== Danio rerio dlg3 (Discs, large homolog 3 (Drosophila)) ==

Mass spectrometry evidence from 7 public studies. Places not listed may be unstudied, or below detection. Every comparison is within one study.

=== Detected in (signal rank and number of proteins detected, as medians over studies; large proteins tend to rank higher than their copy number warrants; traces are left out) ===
- ventricle — #1400 of 5000 (1 study)
- larva — #1900 of 6000 (1 study)
- atrium — #1800 of 5300 (1 study)
- embryo — #2900 of 7700 (1 study)
- eye — #1800 of 2700 (1 study)
- liver — #3000 of 5200 (1 study)
- larval trunk — #3400 of 5700 (1 study)
- PAC2 cells — #4400 of 6400 (1 study)

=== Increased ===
- zebrafish PAC2 embryonic cell line cultured cells | day 28 (late stationary phase) vs day 4 (early exponential phase) | 1.7× (n=3)